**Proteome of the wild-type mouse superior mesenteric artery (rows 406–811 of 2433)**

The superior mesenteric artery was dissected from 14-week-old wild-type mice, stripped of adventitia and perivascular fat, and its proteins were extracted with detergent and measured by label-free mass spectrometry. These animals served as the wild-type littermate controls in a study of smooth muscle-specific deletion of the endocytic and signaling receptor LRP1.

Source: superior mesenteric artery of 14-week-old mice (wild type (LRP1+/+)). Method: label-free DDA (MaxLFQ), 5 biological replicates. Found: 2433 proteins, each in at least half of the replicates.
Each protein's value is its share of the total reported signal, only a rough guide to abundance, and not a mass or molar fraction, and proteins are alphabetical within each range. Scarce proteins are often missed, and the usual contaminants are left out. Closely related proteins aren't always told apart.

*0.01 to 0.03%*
Abat (4-aminobutyrate aminotransferase, mitochondrial); Abi3bp (ABI family member 3-binding protein); Acaa2 (3-ketoacyl-CoA thiolase, mitochondrial); Acad9 (Complex I assembly factor ACAD9, mitochondrial); Acadm (Medium-chain specific acyl-CoA dehydrogenase, mitochondrial); Acly (ATP-citrate synthase); Acot9 (Acyl-coenzyme A thioesterase 9, mitochondrial); Acsl1 (Long-chain-fatty-acid--CoA ligase 1); Actr1a (Alpha-centractin); Actr1b (Beta-centractin); Aebp1 (Adipocyte enhancer-binding protein 1); Ago2 (Protein argonaute-2); Ahcy (Adenosylhomocysteinase); Ak1 (Adenylate kinase isoenzyme 1); Akr1b1 (Aldo-keto reductase family 1 member B1); Aldh7a1 (Alpha-aminoadipic semialdehyde dehydrogenase); Ank3 (Ankyrin-3); Ano10 (Anoctamin-10); Ano6 (Anoctamin-6); Anpep (Aminopeptidase N).
Anxa7 (Annexin A7); Ap2a2 (AP-2 complex subunit alpha-2); Ap2b1 (AP-2 complex subunit beta); Ap2m1 (AP-2 complex subunit mu); Ap2s1 (AP-2 complex subunit sigma); Aqp1 (Aquaporin-1); Arf4 (ADP-ribosylation factor 4); Arhgap1 (Rho GTPase-activating protein 1); Arl8a (ADP-ribosylation factor-like protein 8A); Arpc3 (Actin-related protein 2/3 complex subunit 3); Arpc5 (Actin-related protein 2/3 complex subunit 5); Art4 (Ecto-ADP-ribosyltransferase 4); Asah1 (Acid ceramidase); Asph (Aspartyl/asparaginyl beta-hydroxylase); Atp1a2 (Sodium/potassium-transporting ATPase subunit alpha-2); Atp1b1 (Sodium/potassium-transporting ATPase subunit beta-1); Atp1b2 (Sodium/potassium-transporting ATPase subunit beta-2); Atp2a3 (Sarcoplasmic/endoplasmic reticulum calcium ATPase 3); Atp5f1e (ATP synthase F(1) complex subunit epsilon, mitochondrial); Atp5if1 (ATPase inhibitor, mitochondrial).
Atp5me (ATP synthase F(0) complex subunit e, mitochondrial); Atp5mk (ATP synthase F(0) complex subunit k, mitochondrial); Atp5pd (ATP synthase peripheral stalk subunit d, mitochondrial); Blmh (Bleomycin hydrolase); Bsg (Basigin); C1qbp (Complement component 1 Q subcomponent-binding protein, mitochondrial); Calu (Calumenin); Camk2d (Calcium/calmodulin-dependent protein kinase type II subunit delta); Camk2g (Calcium/calmodulin-dependent protein kinase type II subunit gamma); Cand1 (Cullin-associated NEDD8-dissociated protein 1); Capg (Macrophage-capping protein); Capza1 (F-actin-capping protein subunit alpha-1); Cav3 (Caveolin-3); Cavin2 (Caveolae-associated protein 2); Cct2 (T-complex protein 1 subunit beta); Cct3 (T-complex protein 1 subunit gamma); Cct4 (T-complex protein 1 subunit delta); Cct6a (T-complex protein 1 subunit zeta); Cct7 (T-complex protein 1 subunit eta); Cct8 (T-complex protein 1 subunit theta).
Cd109 (CD109 antigen); Cd34 (Hematopoietic progenitor cell antigen CD34); Cers2 (Ceramide synthase 2); Cfh (Complement factor H); Cfl2 (Cofilin-2); Ckap4 (Cytoskeleton-associated protein 4); Clic4 (Chloride intracellular channel protein 4); Clu (Clusterin); Cnn2 (Calponin-2); Col12a1 (Collagen alpha-1(XII) chain); Col4a5 (Col4a5 protein); Coro1b (Coronin-1B); Cp (Ceruloplasmin); Cpne1 (Copine-1); Cpt1a (Carnitine O-palmitoyltransferase 1, liver isoform); Cpt2 (Carnitine O-palmitoyltransferase 2, mitochondrial); Crip2 (Cysteine-rich protein 2); Ctsd (Cathepsin D); Cyc1 (Cytochrome c1, heme protein, mitochondrial); Dars1 (Aspartate--tRNA ligase, cytoplasmic).
Ddx39b (Spliceosome RNA helicase Ddx39b); Ddx5 (Probable ATP-dependent RNA helicase DDX5); Derl1 (Derlin-1); Dhrs7 (Dehydrogenase/reductase SDR family member 7); Dlat (Dihydrolipoyllysine-residue acetyltransferase component of pyruvate dehydrogenase complex, mitochondrial); Dmd (Dystrophin); Dnajb4 (DnaJ homolog subfamily B member 4); Dnajc5 (DnaJ homolog subfamily C member 5); Dync1h1 (Cytoplasmic dynein 1 heavy chain 1); Dync1i2 (Cytoplasmic dynein 1 intermediate chain 2); Dynll1 (Dynein light chain 1, cytoplasmic); Ebp (3-beta-hydroxysteroid-Delta(8),Delta(7)-isomerase); Echs1 (Enoyl-CoA hydratase, mitochondrial); Eea1 (Early endosome antigen 1); Eef1d (Elongation factor 1-delta); Eef1g (Elongation factor 1-gamma); Ehd1 (EH domain-containing protein 1); Eif4a1 (Eukaryotic initiation factor 4A-I); Eif4a2 (Eukaryotic initiation factor 4A-II); Eif5a (Eukaryotic translation initiation factor 5A-1).
Eln (Elastin); Eml1 (Echinoderm microtubule-associated protein-like 1); Eml2 (Echinoderm microtubule-associated protein-like 2); Enah (Protein enabled homolog); Enpp1 (Ectonucleotide pyrophosphatase/phosphodiesterase family member 1); Epb41l2 (Band 4.1-like protein 2); Ergic1 (Endoplasmic reticulum-Golgi intermediate compartment protein 1); Esyt2 (Extended synaptotagmin-2); F3 (Tissue factor); Fam162a (Protein FAM162A); Fbln1 (Fibulin-1); Fbln2 (Fibulin-2); Fh (Fumarate hydratase, mitochondrial); Fkbp11 (Peptidyl-prolyl cis-trans isomerase FKBP11); Fkbp2 (Peptidyl-prolyl cis-trans isomerase FKBP2); Flot2 (Flotillin-2); Fmod (Fibromodulin); Ganab (Neutral alpha-glucosidase AB); Gatd3 (Glutamine amidotransferase-like class 1 domain-containing protein 3, mitochondrial); Gdi1 (Rab GDP dissociation inhibitor alpha).
Gna11 (Guanine nucleotide-binding protein subunit alpha-11); Gnao1 (Guanine nucleotide-binding protein G(o) subunit alpha); Gnb4 (Guanine nucleotide-binding protein subunit beta-4); Gng12 (Guanine nucleotide-binding protein G(I)/G(S)/G(O) subunit gamma-12); Gng5 (Guanine nucleotide-binding protein G(I)/G(S)/G(O) subunit gamma-5); Golt1b (Vesicle transport protein GOT1B); Gpc6 (Glypican-6); Grhpr (Glyoxylate reductase/hydroxypyruvate reductase); H1-5 (Histone H1.5); Hba (Hemoglobin subunit alpha); Hdgf (Hepatoma-derived growth factor); Hdgfl3 (Hepatoma-derived growth factor-related protein 3); Hibadh (3-hydroxyisobutyrate dehydrogenase, mitochondrial); Hip1 (Huntingtin-interacting protein 1); Hm13 (Signal peptide peptidase); Hmgcs2 (Hydroxymethylglutaryl-CoA synthase, mitochondrial); Hmgn2 (Non-histone chromosomal protein HMG-17); Hnrnpa1 (Heterogeneous nuclear ribonucleoprotein A1); Hnrnpab (Heterogeneous nuclear ribonucleoprotein A/B); Hnrnpc (Heterogeneous nuclear ribonucleoproteins C1/C2).
Hnrnpd (Heterogeneous nuclear ribonucleoprotein D0); Hnrnph2 (Heterogeneous nuclear ribonucleoprotein H2); Hnrnpk (Heterogeneous nuclear ribonucleoprotein K); Hnrnpl (Heterogeneous nuclear ribonucleoprotein L); Hnrnpm (Heterogeneous nuclear ribonucleoprotein M); Hnrnpu (Heterogeneous nuclear ribonucleoprotein U); Hsd17b11 (Estradiol 17-beta-dehydrogenase 11); Hspa12a (Heat shock 70 kDa protein 12A); Hspa2 (Heat shock-related 70 kDa protein 2); Hspa4 (Heat shock 70 kDa protein 4); Hspa9 (Stress-70 protein, mitochondrial); Hspb7 (Heat shock protein beta-7); Hspe1 (10 kDa heat shock protein, mitochondrial); Hsph1 (Heat shock protein 105 kDa); Htra1 (Serine protease HTRA1); Iars2 (Isoleucine--tRNA ligase, mitochondrial); Idh1 (Isocitrate dehydrogenase [NADP] cytoplasmic); Idh3a (Isocitrate dehydrogenase [NAD] subunit alpha, mitochondrial); Idh3b (Isocitrate dehydrogenase); Idh3g (Isocitrate dehydrogenase [NAD] subunit gamma 1, mitochondrial).
Ifitm3 (Interferon-induced transmembrane protein 3); Igkc (Immunoglobulin kappa constant); Ikbip (Inhibitor of nuclear factor kappa-B kinase-interacting protein); Immt (MICOS complex subunit Mic60); Impa1 (Inositol monophosphatase 1); Inpp5a (Inositol polyphosphate-5-phosphatase A); Itga1 (Integrin alpha-1); Itga3 (Integrin alpha-3); Itgb3 (Integrin beta-3); Itgb5 (Integrin beta-5); Kank2 (KN motif and ankyrin repeat domain-containing protein 2); Kank4 (KN motif and ankyrin repeat domain-containing protein 4); Kars1 (Lysine--tRNA ligase); Kiaa1671 (Uncharacterized protein KIAA1671); Lama4 (Laminin subunit alpha-4); Lama5 (Laminin subunit alpha-5); Lamp2 (Lysosome-associated membrane glycoprotein 2); Lbr (Delta(14)-sterol reductase LBR); Lclat1 (Lysocardiolipin acyltransferase 1); Ldb3 (LIM domain-binding protein 3).
Ldhb (L-lactate dehydrogenase B chain); Lims2 (LIM and senescent cell antigen-like-containing domain protein 2); Lmf2 (Lipase maturation factor 2); Lmnb2 (Lamin-B2); Lrp1 (Prolow-density lipoprotein receptor-related protein 1); Lrpap1 (Alpha-2-macroglobulin receptor-associated protein); Lrrc59 (Leucine-rich repeat-containing protein 59); Lxn (Latexin); M6pr (Cation-dependent mannose-6-phosphate receptor); Macroh2a1 (Core histone macro-H2A.1); Manf (Mesencephalic astrocyte-derived neurotrophic factor); Map1lc3b (Microtubule-associated protein 1 light chain 3 beta); Marcks (Myristoylated alanine-rich C-kinase substrate); Mecp2 (Methyl-CpG-binding protein 2); Mfap2 (Microfibrillar-associated protein 2); Mgst3 (Glutathione S-transferase 3, mitochondrial); Mical1 ([F-actin]-monooxygenase MICAL1); Mlec (Malectin); Mpz (Myelin protein P0); Mt-Cyb (Cytochrome b).
Mtarc2 (Mitochondrial amidoxime reducing component 2); Mtco1 (Cytochrome c oxidase subunit 1); Mtdh (Protein LYRIC); Mtnd5 (NADH-ubiquinone oxidoreductase chain 5); Myh10 (Myosin-10); Ncl (Nucleolin); Ndufa11 (NADH dehydrogenase [ubiquinone] 1 alpha subcomplex subunit 11); Ndufa13 (NADH dehydrogenase [ubiquinone] 1 alpha subcomplex subunit 13); Ndufa4 (Cytochrome c oxidase subunit NDUFA4); Ndufa8 (NADH dehydrogenase [ubiquinone] 1 alpha subcomplex subunit 8); Ndufa9 (NADH dehydrogenase [ubiquinone] 1 alpha subcomplex subunit 9, mitochondrial); Ndufb10 (NADH dehydrogenase [ubiquinone] 1 beta subcomplex subunit 10); Ndufb3 (NADH dehydrogenase [ubiquinone] 1 beta subcomplex subunit 3); Ndufb5 (NADH dehydrogenase [ubiquinone] 1 beta subcomplex subunit 5, mitochondrial); Ndufb6 (NADH dehydrogenase [ubiquinone] 1 beta subcomplex subunit 6); Ndufb7 (NADH dehydrogenase [ubiquinone] 1 beta subcomplex subunit 7); Ndufs1 (NADH-ubiquinone oxidoreductase 75 kDa subunit, mitochondrial); Ndufs4 (NADH dehydrogenase [ubiquinone] iron-sulfur protein 4, mitochondrial); Nexn (Nexilin); Nono (Non-POU domain-containing octamer-binding protein).
Nploc4 (Nuclear protein localization protein 4 homolog); Npnt (Nephronectin); Pacsin2 (Protein kinase C and casein kinase substrate in neurons protein 2); Pcbp1 (Poly(rC)-binding protein 1); Pcca (Propionyl-CoA carboxylase alpha chain, mitochondrial); Pdia4 (Protein disulfide-isomerase A4); Pdia6 (Protein disulfide-isomerase A6); Pdlim5 (PDZ and LIM domain protein 5); Pecam1 (Platelet endothelial cell adhesion molecule); Pfkp (ATP-dependent 6-phosphofructokinase, platelet type); Pgrmc2 (Membrane-associated progesterone receptor component 2); Phb1 (Prohibitin 1); Pitpna (Phosphatidylinositol transfer protein alpha isoform); Pla2g4a (Cytosolic phospholipase A2); Plg (Plasminogen); Plpp3 (Phospholipid phosphatase 3); Por (NADPH--cytochrome P450 reductase); Ppic (Peptidyl-prolyl cis-trans isomerase C); Ppp1r14a (Protein phosphatase 1 regulatory subunit 14A); Ppp2ca (Serine/threonine-protein phosphatase 2A catalytic subunit alpha isoform).
Ppp2r1a (Serine/threonine-protein phosphatase 2A 65 kDa regulatory subunit A alpha isoform); Ppt1 (Palmitoyl-protein thioesterase 1); Prdx5 (Peroxiredoxin-5, mitochondrial); Prep (Prolyl endopeptidase); Prkcsh (Glucosidase 2 subunit beta); Prkg1 (cGMP-dependent protein kinase 1); Procr (Endothelial protein C receptor); Prph (Peripherin); Psma1 (Proteasome subunit alpha type-1); Psma2 (Proteasome subunit alpha type-2); Psma3 (Proteasome subunit alpha type-3); Psma4 (Proteasome subunit alpha type-4); Psma6 (Proteasome subunit alpha type-6); Psmb1 (Proteasome subunit beta type-1); Psmb3 (Proteasome subunit beta type-3); Psmb4 (Proteasome subunit beta type-4); Psmb5 (Proteasome subunit beta type-5); Psmb6 (Proteasome subunit beta type-6); Psmd2 (26S proteasome non-ATPase regulatory subunit 2); Psmd4 (26S proteasome non-ATPase regulatory subunit 4).
Psmd6 (26S proteasome non-ATPase regulatory subunit 6); Ptbp1 (Polypyrimidine tract-binding protein 1); Ptgs1 (Prostaglandin G/H synthase 1); Ptms (Parathymosin); Ptpn11 (Tyrosine-protein phosphatase non-receptor type 11); Pura (Transcriptional activator protein Pur-alpha); Pygm (Glycogen phosphorylase, muscle form); Rab14 (Ras-related protein Rab-14); Rab18 (Ras-related protein Rab-18); Rab1b (Ras-related protein Rab-1B); Rab21 (Ras-related protein Rab-21); Rab5a (Ras-related protein Rab-5A); Rab5b (Ras-related protein Rab-5B); Rala (Ras-related protein Ral-A); Ralb (Ras-related protein Ral-B); Rap1a (Ras-related protein Rap-1A); Rap2b (Ras-related protein Rap-2b); Rbm3 (RNA-binding protein 3); Rbmxl1 (RNA binding motif protein, X-linked-like-1); Reck (Reversion-inducing cysteine-rich protein with Kazal motifs).
Rer1 (Protein RER1); Rnase4 (Ribonuclease 4); Rpl10a (Large ribosomal subunit protein uL1); Rpl11 (Large ribosomal subunit protein uL5); Rpl12 (Large ribosomal subunit protein uL11); Rpl17 (Large ribosomal subunit protein uL22); Rpl21 (Large ribosomal subunit protein eL21); Rpl22 (Large ribosomal subunit protein eL22); Rpl27 (Large ribosomal subunit protein eL27); Rpl27a (Large ribosomal subunit protein uL15); Rpl28 (Large ribosomal subunit protein eL28); Rpl31 (Large ribosomal subunit protein eL31); Rpl5 (Large ribosomal subunit protein uL18); Rpl8 (Large ribosomal subunit protein uL2); Rpl9 (Large ribosomal subunit protein uL6); Rplp0 (Large ribosomal subunit protein uL10); Rplp1 (Large ribosomal subunit protein P1); Rpn2 (Dolichyl-diphosphooligosaccharide--protein glycosyltransferase subunit 2); Rps11 (Small ribosomal subunit protein uS17); Rps13 (Small ribosomal subunit protein uS15).
Rps14 (Small ribosomal subunit protein uS11); Rps15a (Small ribosomal subunit protein uS8); Rps16 (Small ribosomal subunit protein uS9); Rps19 (Small ribosomal subunit protein eS19); Rps2 (Small ribosomal subunit protein uS5); Rps20 (Small ribosomal subunit protein uS10); Rps25 (Small ribosomal subunit protein eS25); Rps28 (Small ribosomal subunit protein eS28); Rps3 (Small ribosomal subunit protein uS3); Rps3a (Small ribosomal subunit protein eS1); Rps4x (Small ribosomal subunit protein eS4); Rps5 (Small ribosomal subunit protein uS7); Rps9 (Small ribosomal subunit protein uS4); Rpsa (Small ribosomal subunit protein uS2); Rtcb (RNA-splicing ligase RtcB homolog); Rtn2 (Reticulon-2); S100a10 (Protein S100-A10); S100a11 (Protein S100-A11); S100a4 (Protein S100-A4); Sacm1l (Phosphatidylinositol-3-phosphatase SAC1).
Samm50 (Sorting and assembly machinery component 50 homolog); Scamp1 (Secretory carrier-associated membrane protein 1); Scn7a (Sodium channel protein type 7 subunit alpha); Sdha (Succinate dehydrogenase [ubiquinone] flavoprotein subunit, mitochondrial); Sdhc (Succinate dehydrogenase cytochrome b560 subunit, mitochondrial); Sec22b (Vesicle-trafficking protein SEC22b); Sec23a (Protein transport protein Sec23A); Sec61a1 (Protein transport protein Sec61 subunit alpha isoform 1); Septin11 (Septin-11); Septin2 (Septin-2); Septin8 (Septin-8); Serinc3 (Serine incorporator 3); Serpinb6 (Serpin B6); Sfpq (Splicing factor, proline- and glutamine-rich); Sgcb (Beta-sarcoglycan); Sgcg (Gamma-sarcoglycan); Slc25a11 (Mitochondrial 2-oxoglutarate/malate carrier protein); Slc25a24 (Mitochondrial adenyl nucleotide antiporter SLC25A24); Slc29a1 (Equilibrative nucleoside transporter 1); Slc43a3 (Equilibrative nucleobase transporter 1).
Slc44a2 (Choline transporter-like protein 2); Slc4a1 (Band 3 anion transport protein); Smim15 (Small integral membrane protein 15); Snap23 (Synaptosomal-associated protein 23); Snd1 (Staphylococcal nuclease domain-containing protein 1); Snrpd3 (Small nuclear ribonucleoprotein Sm D3); Sntb1 (Beta-1-syntrophin); Sntb2 (Beta-2-syntrophin); Snx1 (Sorting nexin-1); Sod2 (Superoxide dismutase [Mn], mitochondrial); Sorbs1 (Sorbin and SH3 domain-containing protein 1); Spag9 (C-Jun-amino-terminal kinase-interacting protein 4); Spcs1 (Signal peptidase complex subunit 1); Spcs2 (Signal peptidase complex subunit 2); Spcs3 (Signal peptidase complex subunit 3); Spon1 (Spondin-1); Sqor (Sulfide:quinone oxidoreductase, mitochondrial); Srsf1 (Serine/arginine-rich splicing factor 1); Srsf2 (Serine/arginine-rich splicing factor 2); Srsf3 (Serine/arginine-rich splicing factor 3).
Srsf6 (Serine/arginine-rich splicing factor 6); Ssr3 (Translocon-associated protein subunit gamma); St13 (Hsc70-interacting protein); Stip1 (Stress-induced-phosphoprotein 1); Stk24 (Serine/threonine-protein kinase 24); Stom (Stomatin); Stum (Protein stum homolog); Stx4 (Syntaxin-4); Surf4 (Surfeit locus protein 4); Taldo1 (Transaldolase); Timm50 (Mitochondrial import inner membrane translocase subunit TIM50); Tinagl1 (Tubulointerstitial nephritis antigen-like); Tm9sf2 (Transmembrane 9 superfamily member 2); Tm9sf3 (Transmembrane 9 superfamily member 3); Tmed4 (Transmembrane emp24 domain-containing protein 4); Tmed7 (Transmembrane p24-trafficking protein 7); Tmx1 (Thioredoxin-related transmembrane protein 1); Tor1aip1 (Torsin-1A-interacting protein 1); Tpm4 (Tropomyosin alpha-4 chain); Tpp1 (Tripeptidyl-peptidase 1).
Tppp3 (Tubulin polymerization-promoting protein family member 3); Tsn (Translin); Tspan2 (Tetraspanin-2); Tspan9 (Tetraspanin-9); Tubb2a (Tubulin beta-2A chain); Tufm (Elongation factor Tu, mitochondrial); Txn (Thioredoxin); Txndc5 (Thioredoxin domain-containing protein 5); Uba1 (Ubiquitin-like modifier-activating enzyme 1); Ube2l3 (Ubiquitin-conjugating enzyme E2 L3); Ube2n (Ubiquitin-conjugating enzyme E2 N); Ube2v2 (Ubiquitin-conjugating enzyme E2 variant 2); Uchl1 (Ubiquitin carboxyl-terminal hydrolase isozyme L1); Uggt1 (UDP-glucose:glycoprotein glucosyltransferase 1); Uqcrb (Cytochrome b-c1 complex subunit 7); Uqcrc1 (Cytochrome b-c1 complex subunit 1, mitochondrial); Uqcrq (Cytochrome b-c1 complex subunit 8); Utrn (Utrophin); Vamp3 (Vesicle-associated membrane protein 3); Vasp (Vasodilator-stimulated phosphoprotein).
Vcam1 (Vascular cell adhesion protein 1); Vcan (Versican core protein); Vwa1 (von Willebrand factor A domain-containing protein 1); Vwf (von Willebrand factor); Ywhah (14-3-3 protein eta); Ywhaq (14-3-3 protein theta).